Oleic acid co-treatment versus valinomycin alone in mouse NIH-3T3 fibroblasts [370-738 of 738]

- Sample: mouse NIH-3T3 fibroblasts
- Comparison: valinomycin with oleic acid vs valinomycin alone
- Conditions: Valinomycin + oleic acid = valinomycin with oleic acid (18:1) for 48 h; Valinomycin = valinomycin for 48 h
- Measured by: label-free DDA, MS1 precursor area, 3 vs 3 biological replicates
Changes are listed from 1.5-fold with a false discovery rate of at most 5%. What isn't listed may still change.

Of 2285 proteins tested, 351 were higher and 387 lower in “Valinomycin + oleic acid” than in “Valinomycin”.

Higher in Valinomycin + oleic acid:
Zfr (Zinc finger RNA-binding protein): 2×, 3/3 agree; Dnajb4 (DnaJ homolog subfamily B member 4): 2×, 3/3 agree; Ppm1g (Protein phosphatase 1G): 2×, 3/3 agree; Gaa (Lysosomal alpha-glucosidase): 2×, 3/3 agree; Marcks (Myristoylated alanine-rich C-kinase substrate): 2×, 3/3 agree; Swap70 (Switch-associated protein 70): 2×, 3/3 agree; Nucb2 (Nucleobindin-2): 1.9×, 3/3 agree; Mydgf (Myeloid-derived growth factor): 1.9×, 3/3 agree; Pbdc1 (Protein PBDC1): 1.9×, 3/3 agree; Septin11 (Septin-11): 1.9×, 3/3 agree; Snrnp40 (U5 small nuclear ribonucleoprotein 40 kDa protein): 1.9×, 3/3 agree; Slc1a5 (Neutral amino acid transporter B(0)): 1.9×, 3/3 agree; Bysl (Bystin): 1.9×, 3/3 agree; Chordc1 (Cysteine and histidine-rich domain-containing protein 1): 1.9×, 3/3 agree; Vps29 (Vacuolar protein sorting-associated protein 29): 1.9×, 3/3 agree; Ddah1 (N(G),N(G)-dimethylarginine dimethylaminohydrolase 1): 1.9×, 3/3 agree; Baiap2 (BAR/IMD domain-containing adapter protein 2): 1.9×, 3/3 agree; Kpna3 (Importin subunit alpha-4): 1.9×, 3/3 agree; Cat (Catalase): 1.9×, 3/3 agree.
Pdcd11 (Protein RRP5 homolog): 1.9×, 3/3 agree; Msi2 (RNA-binding protein Musashi homolog 2): 1.9×, 3/3 agree; Cul5 (Cullin-5): 1.8×, 3/3 agree; Mtch2 (Mitochondrial carrier homolog 2): 1.8×, 3/3 agree; Man2a1 (Alpha-mannosidase 2): 1.8×, 3/3 agree; Denr (Density-regulated protein): 1.8×, 3/3 agree; Ube2m (NEDD8-conjugating enzyme Ubc12): 1.8×, 3/3 agree; Rin1 (Ras and Rab interactor 1): 1.7×, 3/3 agree; Uso1 (General vesicular transport factor p115): 1.7×, 3/3 agree; Tpp1 (Tripeptidyl-peptidase 1): 1.7×, 3/3 agree; Uchl3 (Ubiquitin carboxyl-terminal hydrolase isozyme L3): 1.7×, 3/3 agree; Rras2 (Ras-related protein R-Ras2): 1.7×, 3/3 agree; Eloc (Elongin-C): 1.7×, 3/3 agree; Ogdh (2-oxoglutarate dehydrogenase complex component E1): 1.7×, 3/3 agree; Snx3 (Sorting nexin-3): 1.7×, 3/3 agree; Rpl19 (Large ribosomal subunit protein eL19): 1.7×, 3/3 agree; Snu13 (NHP2-like protein 1): 1.7×, 3/3 agree; Hspbp1 (Hsp70-binding protein 1): 1.7×, 3/3 agree; Rab21 (Ras-related protein Rab-21): 1.7×, 3/3 agree.
Hist2h2aa1 (Histone H2A type 2-A): 1.6×, 3/3 agree; Wdr46 (WD repeat-containing protein 46): 1.6×, 3/3 agree; Ubap2 (Ubiquitin-associated protein 2): 1.6×, 3/3 agree; Acy1 (Aminoacylase-1): 1.6×, 3/3 agree; Rac1 (Ras-related C3 botulinum toxin substrate 1): 1.6×, 3/3 agree; Msto1 (Protein misato homolog 1): 1.6×, 3/3 agree; Cnpy2 (Protein canopy homolog 2): 1.6×, 3/3 agree; Uchl5 (Ubiquitin carboxyl-terminal hydrolase isozyme L5): 1.6×, 3/3 agree; Ppil1 (Peptidyl-prolyl cis-trans isomerase-like 1): 1.6×, 3/3 agree; Ddx39a (ATP-dependent RNA helicase DDX39A): 1.6×, 3/3 agree; Psmd3 (26S proteasome non-ATPase regulatory subunit 3): 1.6×, 3/3 agree; Etfb (Electron transfer flavoprotein subunit beta): 1.6×, 3/3 agree; Ccdc47 (PAT complex subunit CCDC47): 1.6×, 3/3 agree; Csnk2a1 (Casein kinase II subunit alpha): 1.6×, 3/3 agree; Pitpnb (Phosphatidylinositol transfer protein beta isoform): 1.6×, 3/3 agree; Cbx3 (Chromobox protein homolog 3): 1.5×, 3/3 agree; Calm2 (Calmodulin-2): 1.5×, 3/3 agree; Pttg1ip (Pituitary tumor-transforming gene 1 protein-interacting protein): 1.5×, 3/3 agree; Ero1a (ERO1-like protein alpha): 1.5×, 3/3 agree.
Tdrkh (Tudor and KH domain-containing protein): 1.5×, 3/3 agree; Eif2b4 (Translation initiation factor eIF2B subunit delta): 1.5×, 3/3 agree; Eif6 (Eukaryotic translation initiation factor 6): 1.5×, 3/3 agree; Mtdh (Protein LYRIC): 1.5×, 3/3 agree; Hars1 (Histidine--tRNA ligase, cytoplasmic): 1.5×, 3/3 agree.

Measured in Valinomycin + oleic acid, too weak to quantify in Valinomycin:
Dctn4 (Dynactin subunit 4): 3/3 replicates; Hectd1 (E3 ubiquitin-protein ligase HECTD1): 3/3 replicates; Cstf1 (Cleavage stimulation factor subunit 1): 3/3 replicates; Vps26a (Vacuolar protein sorting-associated protein 26A): 3/3 replicates; Gtf2a1 (Transcription initiation factor IIA subunit 1): 3/3 replicates; Procr (Endothelial protein C receptor): 3/3 replicates; Nudcd1 (NudC domain-containing protein 1): 3/3 replicates; Fsaf1 (40S small subunit processome assembly factor 1): 3/3 replicates; Aatf (Protein AATF): 3/3 replicates; Nfix (Nuclear factor 1 X-type): 3/3 replicates; Amotl2 (Angiomotin-like protein 2): 3/3 replicates; Ppp2r2a (Serine/threonine-protein phosphatase 2A 55 kDa regulatory subunit B alpha isoform): 3/3 replicates; Ado (2-aminoethanethiol dioxygenase): 3/3 replicates; Ddr2 (Discoidin domain-containing receptor 2): 3/3 replicates; Cdk4 (Cyclin-dependent kinase 4): 3/3 replicates; Ube2o ((E3-independent) E2 ubiquitin-conjugating enzyme UBE2O): 3/3 replicates; Atp6v0a1 (V-type proton ATPase 116 kDa subunit a 1): 3/3 replicates; Rex1bd (Required for excision 1-B domain-containing protein): 3/3 replicates; Smarcc1 (SWI/SNF complex subunit SMARCC1): 3/3 replicates; Ptgs1 (Prostaglandin G/H synthase 1): 3/3 replicates; Marcksl1 (MARCKS-related protein): 3/3 replicates; Sod2 (Superoxide dismutase [Mn], mitochondrial): 3/3 replicates; Gyg1 (Glycogenin-1): 3/3 replicates; Dnaja3 (DnaJ homolog subfamily A member 3, mitochondrial): 3/3 replicates; Sec24a (Protein transport protein Sec24A): 3/3 replicates; Mmp14 (Matrix metalloproteinase-14): 3/3 replicates.
Dctn3 (Dynactin subunit 3): 3/3 replicates; Adam15 (Disintegrin and metalloproteinase domain-containing protein 15): 3/3 replicates; Birc6 (Dual E2 ubiquitin-conjugating enzyme/E3 ubiquitin-protein ligase BIRC6): 3/3 replicates; Pygb (Glycogen phosphorylase, brain form): 3/3 replicates; Slirp (SRA stem-loop-interacting RNA-binding protein, mitochondrial): 3/3 replicates; Ppie (Peptidyl-prolyl cis-trans isomerase E): 3/3 replicates; Zc3h14 (Zinc finger CCCH domain-containing protein 14): 3/3 replicates; Prkrip1 (PRKR-interacting protein 1): 3/3 replicates; Thoc3 (THO complex subunit 3): 3/3 replicates; Mrpl37 (Large ribosomal subunit protein mL37): 3/3 replicates; Cdc37l1 (Hsp90 co-chaperone Cdc37-like 1): 3/3 replicates; Ddt (D-dopachrome decarboxylase): 3/3 replicates; Rbm12 (RNA-binding protein 12): 3/3 replicates; Bmi1 (Polycomb complex protein BMI-1): 3/3 replicates; Cd200 (OX-2 membrane glycoprotein): 3/3 replicates; Hexa (Beta-hexosaminidase subunit alpha): 3/3 replicates; Col3a1 (Collagen alpha-1(III) chain): 3/3 replicates; Dhx36 (ATP-dependent DNA/RNA helicase DHX36): 3/3 replicates; Eci2 (Enoyl-CoA delta isomerase 2): 3/3 replicates; Parvb (Beta-parvin): 3/3 replicates; Ppa2 (Inorganic pyrophosphatase 2, mitochondrial): 3/3 replicates; Fis1 (Mitochondrial fission 1 protein): 3/3 replicates; Pnpla2 (Patatin-like phospholipase domain-containing protein 2): 3/3 replicates; Tmem256 (Transmembrane protein 256): 3/3 replicates; Xrcc6 (X-ray repair cross-complementing protein 6): 3/3 replicates; Gna13 (Guanine nucleotide-binding protein subunit alpha-13): 3/3 replicates.
Htatsf1 (17S U2 SnRNP complex component HTATSF1): 3/3 replicates; Usp47 (Ubiquitin carboxyl-terminal hydrolase 47): 3/3 replicates; Msrb3 (Methionine-R-sulfoxide reductase B3, mitochondrial): 3/3 replicates; Dctn6 (Dynactin subunit 6): 3/3 replicates; Kdm1a (Lysine-specific histone demethylase 1A): 3/3 replicates; Nqo2 (Ribosyldihydronicotinamide dehydrogenase [quinone]): 3/3 replicates; Zbtb7a (Zinc finger and BTB domain-containing protein 7A): 3/3 replicates; Acaa2 (3-ketoacyl-CoA thiolase, mitochondrial): 3/3 replicates; Sorbs3 (Vinexin): 3/3 replicates; Pelo (Protein pelota homolog): 3/3 replicates; Acadm (Medium-chain specific acyl-CoA dehydrogenase, mitochondrial): 3/3 replicates; Gbe1 (1,4-alpha-glucan-branching enzyme): 3/3 replicates; Elp2 (Elongator complex protein 2): 3/3 replicates; Ago2 (Protein argonaute-2): 3/3 replicates; Rbms3 (RNA-binding motif, single-stranded-interacting protein 3): 3/3 replicates; Irf2bpl (Probable E3 ubiquitin-protein ligase IRF2BPL): 3/3 replicates; Prkra (Interferon-inducible double-stranded RNA-dependent protein kinase activator A): 3/3 replicates; Eef2k (Eukaryotic elongation factor 2 kinase): 3/3 replicates; Cript (Cysteine-rich PDZ-binding protein): 3/3 replicates; Cebpb (CCAAT/enhancer-binding protein beta): 3/3 replicates; Isy1 (Pre-mRNA-splicing factor ISY1 homolog): 3/3 replicates; Usp48 (Ubiquitin carboxyl-terminal hydrolase 48): 3/3 replicates; Cmc2 (COX assembly mitochondrial protein 2 homolog): 3/3 replicates; Riox1 (Ribosomal oxygenase 1): 3/3 replicates; Ckap2 (Cytoskeleton-associated protein 2): 3/3 replicates; Ltbp1 (Latent-transforming growth factor beta-binding protein 1): 3/3 replicates.
Parp4 (Protein mono-ADP-ribosyltransferase PARP4): 3/3 replicates; Erbin (Erbin): 3/3 replicates; Usp4 (Ubiquitin carboxyl-terminal hydrolase 4): 3/3 replicates; Fbn1 (Fibrillin-1): 3/3 replicates; Mbnl2 (Muscleblind-like protein 2): 3/3 replicates; Ube2d3 (Ubiquitin-conjugating enzyme E2 D3): 3/3 replicates; Fech (Ferrochelatase, mitochondrial): 3/3 replicates; Trmt10a (tRNA methyltransferase 10 homolog A): 3/3 replicates; Ppil2 (RING-type E3 ubiquitin-protein ligase PPIL2): 3/3 replicates; Ptgfrn (Prostaglandin F2 receptor negative regulator): 3/3 replicates; Map1a (Microtubule-associated protein 1A): 3/3 replicates; Rbm15 (RNA-binding protein 15): 3/3 replicates; Spin1 (Spindlin-1): 3/3 replicates; Zwint (Outer kinetochore KNL1 complex subunit ZWINT): 3/3 replicates; Myo6 (Unconventional myosin-VI): 3/3 replicates; Mfsd1 (Lysosomal dipeptide transporter MFSD1): 3/3 replicates; Dglucy (D-glutamate cyclase, mitochondrial): 3/3 replicates; Inppl1 (Phosphatidylinositol 3,4,5-trisphosphate 5-phosphatase 2): 3/3 replicates; Nol8 (Nucleolar protein 8): 3/3 replicates; Golga4 (Golgin subfamily A member 4): 3/3 replicates; Cd248 (Endosialin): 3/3 replicates; Chaf1b (Chromatin assembly factor 1 subunit B): 3/3 replicates; Rbm26 (RNA-binding protein 26): 3/3 replicates; Rnf126 (E3 ubiquitin-protein ligase RNF126): 3/3 replicates; Safb2 (Scaffold attachment factor B2): 3/3 replicates; Map3k7 (Mitogen-activated protein kinase kinase kinase 7): 3/3 replicates.
Tapbp (Tapasin): 3/3 replicates.

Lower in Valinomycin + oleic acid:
Cluh (Clustered mitochondria protein homolog): 2.6×, 3/3 agree; Dnajc2 (DnaJ homolog subfamily C member 2): 2.6×, 3/3 agree; Hirip3 (HIRA-interacting protein 3): 2.5×, 3/3 agree; Tbcc (Tubulin-specific chaperone C): 2.5×, 3/3 agree; Pnn (Pinin): 2.5×, 3/3 agree; Rps17 (Small ribosomal subunit protein eS17): 2.5×, 3/3 agree; Gmps (GMP synthase [glutamine-hydrolyzing]): 2.5×, 3/3 agree; Ptgr1 (Prostaglandin reductase 1): 2.5×, 3/3 agree; Rab11b (Ras-related protein Rab-11B): 2.5×, 3/3 agree; Nup214 (Nuclear pore complex protein Nup214): 2.5×, 3/3 agree; Fam162a (Protein FAM162A): 2.4×, 3/3 agree; Cnpy3 (Protein canopy homolog 3): 2.4×, 3/3 agree; Tomm22 (Mitochondrial import receptor subunit TOM22 homolog): 2.4×, 3/3 agree; Nif3l1 (NIF3-like protein 1): 2.4×, 3/3 agree.
Bcas2 (Pre-mRNA-splicing factor SPF27): 2.4×, 3/3 agree; Letm1 (Mitochondrial proton/calcium exchanger protein): 2.4×, 3/3 agree; Ddx5 (Probable ATP-dependent RNA helicase DDX5): 2.4×, 3/3 agree; Gpt2 (Alanine aminotransferase 2): 2.4×, 3/3 agree; Luc7l2 (Putative RNA-binding protein Luc7-like 2): 2.4×, 3/3 agree; Emc1 (ER membrane protein complex subunit 1): 2.4×, 3/3 agree; Nckap1 (Nck-associated protein 1): 2.4×, 3/3 agree; Snx2 (Sorting nexin-2): 2.3×, 3/3 agree; Fen1 (Flap endonuclease 1): 2.3×, 3/3 agree; Rpl35a (Large ribosomal subunit protein eL33): 2.3×, 3/3 agree; Cth (Cystathionine gamma-lyase): 2.3×, 3/3 agree; Rprd1b (Regulation of nuclear pre-mRNA domain-containing protein 1B): 2.3×, 3/3 agree; Ptbp3 (Polypyrimidine tract-binding protein 3): 2.3×, 3/3 agree; Dnpep (Aspartyl aminopeptidase): 2.3×, 3/3 agree.
Gnas (Guanine nucleotide-binding protein G(s) subunit alpha isoforms short): 2.3×, 3/3 agree; Eif3l (Eukaryotic translation initiation factor 3 subunit L): 2.3×, 3/3 agree; Eif2s2 (Eukaryotic translation initiation factor 2 subunit 2): 2.3×, 3/3 agree; Ddx56 (Probable ATP-dependent RNA helicase DDX56): 2.3×, 3/3 agree; Copz1 (Coatomer subunit zeta-1): 2.3×, 3/3 agree; Psmd11 (26S proteasome non-ATPase regulatory subunit 11): 2.3×, 3/3 agree; Blmh (Bleomycin hydrolase): 2.2×, 3/3 agree; Ensa (Alpha-endosulfine): 2.2×, 3/3 agree; Hmgn5 (High mobility group nucleosome-binding domain-containing protein 5): 2.2×, 3/3 agree; Sub1 (Activated RNA polymerase II transcriptional coactivator p15): 2.2×, 3/3 agree; Gsta4 (Glutathione S-transferase A4): 2.2×, 3/3 agree; Ddx46 (Probable ATP-dependent RNA helicase DDX46): 2.2×, 3/3 agree; Rab23 (Ras-related protein Rab-23): 2.2×, 3/3 agree; Polr2a (DNA-directed RNA polymerase II subunit RPB1): 2.2×, 3/3 agree.
Nifk (MKI67 FHA domain-interacting nucleolar phosphoprotein): 2.2×, 3/3 agree; Sf3b1 (Splicing factor 3B subunit 1): 2.2×, 3/3 agree; Cyb5r1 (NADH-cytochrome b5 reductase 1): 2.2×, 3/3 agree; Lsm3 (U6 snRNA-associated Sm-like protein LSm3): 2.2×, 3/3 agree; Ltv1 (Protein LTV1 homolog): 2.2×, 3/3 agree; Rrp1b (Ribosomal RNA processing protein 1 homolog B): 2.2×, 3/3 agree; Trip6 (Thyroid receptor-interacting protein 6): 2.2×, 3/3 agree; Fbln2 (Fibulin-2): 2.2×, 3/3 agree; Pafah1b3 (Platelet-activating factor acetylhydrolase IB subunit alpha1): 2.1×, 3/3 agree; Supt16h (FACT complex subunit SPT16): 2.1×, 3/3 agree; Znf326 (DBIRD complex subunit ZNF326): 2.1×, 3/3 agree; Fkbp8 (Peptidyl-prolyl cis-trans isomerase FKBP8): 2.1×, 3/3 agree; Eny2 (Transcription and mRNA export factor ENY2): 2.1×, 3/3 agree; Znf622 (Cytoplasmic 60S subunit biogenesis factor ZNF622): 2.1×, 3/3 agree.
Cyrib (CYFIP-related Rac1 interactor B): 2.1×, 3/3 agree; Gclm (Glutamate--cysteine ligase regulatory subunit): 2.1×, 3/3 agree; Atp2b1 (Plasma membrane calcium-transporting ATPase 1): 2.1×, 3/3 agree; Tjp1 (Tight junction protein 1): 2.1×, 3/3 agree; Specc1l (Cytospin-A): 2.1×, 3/3 agree; Ap2m1 (AP-2 complex subunit mu): 2.1×, 3/3 agree; Spr (Sepiapterin reductase): 2.1×, 3/3 agree; Vdac1 (Non-selective voltage-gated ion channel VDAC1): 2.1×, 3/3 agree; Ebna1bp2 (Probable rRNA-processing protein EBP2): 2×, 3/3 agree; Hnrnpll (Heterogeneous nuclear ribonucleoprotein L-like): 2×, 3/3 agree; Sdha (Succinate dehydrogenase [ubiquinone] flavoprotein subunit, mitochondrial): 2×, 3/3 agree; Rpl7l1 (Large ribosomal subunit protein uL30-like 1): 2×, 3/3 agree; Lta4h (Leukotriene A-4 hydrolase): 2×, 3/3 agree; Esf1 (ESF1 homolog): 2×, 3/3 agree.
Dctn1 (Dynactin subunit 1): 2×, 3/3 agree; Nup62 (Nuclear pore glycoprotein p62): 2×, 3/3 agree; Gcn1 (Stalled ribosome sensor GCN1): 2×, 3/3 agree; Copg1 (Coatomer subunit gamma-1): 1.9×, 3/3 agree; Nfkbib (NF-kappa-B inhibitor beta): 1.9×, 3/3 agree; Mesd (LRP chaperone MESD): 1.9×, 3/3 agree; Ciapin1 (Anamorsin): 1.9×, 3/3 agree; Diaph1 (Protein diaphanous homolog 1): 1.9×, 3/3 agree; Nol12 (Nucleolar protein 12): 1.9×, 3/3 agree; Fxr1 (RNA-binding protein FXR1): 1.9×, 3/3 agree; Ankrd17 (Ankyrin repeat domain-containing protein 17): 1.9×, 3/3 agree; Mat2a (S-adenosylmethionine synthase isoform type-2): 1.9×, 3/3 agree; Smyd5 (Protein-lysine N-trimethyltransferase SMYD5): 1.9×, 3/3 agree; Huwe1 (E3 ubiquitin-protein ligase HUWE1): 1.9×, 3/3 agree.
Spag9 (C-Jun-amino-terminal kinase-interacting protein 4): 1.9×, 3/3 agree; Grwd1 (Glutamate-rich WD repeat-containing protein 1): 1.9×, 3/3 agree; Zc3hav1 (Zinc finger CCCH-type antiviral protein 1): 1.9×, 3/3 agree; Trim47 (E3 ubiquitin-protein ligase TRIM47): 1.9×, 3/3 agree; Gfm1 (Elongation factor G, mitochondrial): 1.9×, 3/3 agree; Ostf1 (Osteoclast-stimulating factor 1): 1.9×, 3/3 agree; Timm50 (Mitochondrial import inner membrane translocase subunit TIM50): 1.9×, 3/3 agree; Chd4 (Chromodomain-helicase-DNA-binding protein 4): 1.8×, 3/3 agree; Dlat (Dihydrolipoyllysine-residue acetyltransferase component of pyruvate dehydrogenase complex, mitochondrial): 1.8×, 3/3 agree; Ubxn1 (UBX domain-containing protein 1): 1.8×, 3/3 agree; Copb1 (Coatomer subunit beta): 1.8×, 3/3 agree; Psme1 (Proteasome activator complex subunit 1): 1.8×, 3/3 agree; Vps37b (Vacuolar protein sorting-associated protein 37B): 1.8×, 3/3 agree; Agps (Alkyldihydroxyacetonephosphate synthase, peroxisomal): 1.8×, 3/3 agree.
Ppp1r7 (Protein phosphatase 1 regulatory subunit 7): 1.8×, 3/3 agree; Rexo2 (Oligoribonuclease, mitochondrial): 1.8×, 3/3 agree; Pacsin2 (Protein kinase C and casein kinase substrate in neurons protein 2): 1.8×, 3/3 agree; Mcm4 (DNA replication licensing factor MCM4): 1.8×, 3/3 agree; Srsf4 (Serine/arginine-rich splicing factor 4): 1.8×, 3/3 agree; Rsl1d1 (Ribosomal L1 domain-containing protein 1): 1.8×, 3/3 agree; Rrp8 (Ribosomal RNA-processing protein 8): 1.8×, 3/3 agree; Nob1 (RNA-binding protein NOB1): 1.8×, 3/3 agree; Arcn1 (Coatomer subunit delta): 1.8×, 3/3 agree; Psmd5 (26S proteasome non-ATPase regulatory subunit 5): 1.8×, 3/3 agree; Anp32b (Acidic leucine-rich nuclear phosphoprotein 32 family member B): 1.8×, 3/3 agree; Efemp1 (EGF-containing fibulin-like extracellular matrix protein 1): 1.7×, 3/3 agree; Anxa6 (Annexin A6): 1.7×, 3/3 agree; Wasl (Actin nucleation-promoting factor WASL): 1.7×, 3/3 agree.
Me1 (NADP-dependent malic enzyme): 1.7×, 3/3 agree; Tmx3 (Protein disulfide-isomerase TMX3): 1.7×, 3/3 agree; Ap1b1 (AP-1 complex subunit beta-1): 1.7×, 3/3 agree; Farsa (Phenylalanine--tRNA ligase alpha subunit): 1.7×, 3/3 agree; Hbs1l (HBS1-like protein): 1.7×, 3/3 agree; Psmb4 (Proteasome subunit beta type-4): 1.7×, 3/3 agree; Rbbp7 (Histone-binding protein RBBP7): 1.7×, 3/3 agree; Armc6 (Armadillo repeat-containing protein 6): 1.7×, 3/3 agree; Hddc2 (5'-deoxynucleotidase HDDC2): 1.7×, 3/3 agree; Impa1 (Inositol monophosphatase 1): 1.7×, 3/3 agree; Psmd4 (26S proteasome non-ATPase regulatory subunit 4): 1.7×, 3/3 agree; Pafah1b1 (Platelet-activating factor acetylhydrolase IB subunit beta): 1.7×, 3/3 agree; Cad (Multifunctional protein CAD): 1.7×, 3/3 agree; Bag3 (BAG family molecular chaperone regulator 3): 1.7×, 3/3 agree.
Mlec (Malectin): 1.7×, 3/3 agree; Cpne1 (Copine-1): 1.7×, 3/3 agree; Aprt (Adenine phosphoribosyltransferase): 1.6×, 3/3 agree; Cox6c (Cytochrome c oxidase subunit 6C): 1.6×, 3/3 agree; Xpnpep1 (Xaa-Pro aminopeptidase 1): 1.6×, 3/3 agree; Prpf19 (Pre-mRNA-processing factor 19): 1.6×, 3/3 agree; Faf2 (FAS-associated factor 2): 1.6×, 3/3 agree; Cst3 (Cystatin-C): 1.6×, 3/3 agree; Abce1 (ATP-binding cassette sub-family E member 1): 1.6×, 3/3 agree; Clpp (ATP-dependent Clp protease proteolytic subunit, mitochondrial): 1.6×, 3/3 agree; Psme3 (Proteasome activator complex subunit 3): 1.6×, 3/3 agree; Hspa4l (Heat shock 70 kDa protein 4L): 1.6×, 3/3 agree; Bag6 (Large proline-rich protein BAG6): 1.6×, 3/3 agree; Edc4 (Enhancer of mRNA-decapping protein 4): 1.6×, 3/3 agree.
Pgls (6-phosphogluconolactonase): 1.6×, 3/3 agree; Sec31a (Protein transport protein Sec31A): 1.6×, 3/3 agree; Eea1 (Early endosome antigen 1): 1.6×, 3/3 agree; Cspg4 (Chondroitin sulfate proteoglycan 4): 1.6×, 3/3 agree; Cope (Coatomer subunit epsilon): 1.6×, 3/3 agree; Ctnnd1 (Catenin delta-1): 1.6×, 3/3 agree; Coro1b (Coronin-1B): 1.6×, 3/3 agree; Camk2d (Calcium/calmodulin-dependent protein kinase type II subunit delta): 1.6×, 3/3 agree; Pafah1b2 (Platelet-activating factor acetylhydrolase IB subunit alpha2): 1.6×, 3/3 agree; Esyt2 (Extended synaptotagmin-2): 1.6×, 3/3 agree; Sdcbp (Syntenin-1): 1.6×, 3/3 agree; Ddx17 (Probable ATP-dependent RNA helicase DDX17): 1.6×, 3/3 agree; Usp5 (Ubiquitin carboxyl-terminal hydrolase 5): 1.6×, 3/3 agree; Sra1 (Steroid receptor RNA activator 1): 1.6×, 3/3 agree.
Sephs1 (Selenide, water dikinase 1): 1.5×, 3/3 agree; Ppan (Suppressor of SWI4 1 homolog): 1.5×, 3/3 agree; Dhfr (Dihydrofolate reductase): 1.5×, 3/3 agree; Atp6v1b2 (V-type proton ATPase subunit B, brain isoform): 1.5×, 3/3 agree; Sf3b3 (Splicing factor 3B subunit 3): 1.5×, 3/3 agree; Wars1 (Tryptophan--tRNA ligase, cytoplasmic): 1.5×, 3/3 agree; Rbm39 (RNA-binding protein 39): 1.5×, 3/3 agree; Arpc4 (Actin-related protein 2/3 complex subunit 4): 1.5×, 3/3 agree; Ckap5 (Cytoskeleton-associated protein 5): 1.5×, 3/3 agree; Ppp1r11 (E3 ubiquitin-protein ligase PPP1R11): 1.5×, 3/3 agree.

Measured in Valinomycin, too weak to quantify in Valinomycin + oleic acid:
Alkbh3 (Alpha-ketoglutarate-dependent dioxygenase alkB homolog 3): 3/3 replicates; Ddx47 (Probable ATP-dependent RNA helicase DDX47): 3/3 replicates; Wasf1 (Actin-binding protein WASF1): 3/3 replicates; Golga2 (Golgin subfamily A member 2): 3/3 replicates; Tollip (Toll-interacting protein): 3/3 replicates; Glb1 (Beta-galactosidase): 3/3 replicates; Ech1 (Delta(3,5)-Delta(2,4)-dienoyl-CoA isomerase, mitochondrial): 3/3 replicates; Dpp3 (Dipeptidyl peptidase 3): 3/3 replicates; Ssrp1 (FACT complex subunit SSRP1): 3/3 replicates; Dbr1 (Lariat debranching enzyme): 3/3 replicates; Atp6v1d (V-type proton ATPase subunit D): 3/3 replicates; Rwdd1 (RWD domain-containing protein 1): 3/3 replicates; Erc1 (ELKS/Rab6-interacting/CAST family member 1): 3/3 replicates; Pole3 (DNA polymerase epsilon subunit 3): 3/3 replicates; Gprc5b (G-protein coupled receptor family C group 5 member B): 3/3 replicates; BC005624 (Splicing factor C9orf78 homolog): 3/3 replicates; Nopchap1 (NOP protein chaperone 1): 3/3 replicates; Eif4a2 (Eukaryotic initiation factor 4A-II): 3/3 replicates; Kpna4 (Importin subunit alpha-3): 3/3 replicates; Mrpl18 (Large ribosomal subunit protein uL18m): 3/3 replicates; Kif2a (Kinesin-like protein KIF2A): 3/3 replicates; Zfp36l2 (mRNA decay activator protein ZFP36L2): 3/3 replicates.
Arl3 (ADP-ribosylation factor-like protein 3): 3/3 replicates; Rad50 (DNA repair protein RAD50): 3/3 replicates; Psme3ip1 (PSME3-interacting protein): 3/3 replicates; Aldh3a2 (Aldehyde dehydrogenase family 3 member A2): 3/3 replicates; Seh1l (Nucleoporin SEH1): 3/3 replicates; Eps15 (Epidermal growth factor receptor substrate 15): 3/3 replicates; Psmb7 (Proteasome subunit beta type-7): 3/3 replicates; Poglut3 (Protein O-glucosyltransferase 3): 3/3 replicates; Rrp7a (Ribosomal RNA-processing protein 7 homolog A): 3/3 replicates; Ptpn11 (Tyrosine-protein phosphatase non-receptor type 11): 3/3 replicates; Stx4 (Syntaxin-4): 3/3 replicates; Eif1ax (Eukaryotic translation initiation factor 1A, X-chromosomal): 3/3 replicates; Cul3 (Cullin-3): 3/3 replicates; Lsm7 (U6 snRNA-associated Sm-like protein LSm7): 3/3 replicates; Uprt (Uracil phosphoribosyltransferase homolog): 3/3 replicates; Setd7 (Histone-lysine N-methyltransferase SETD7): 3/3 replicates.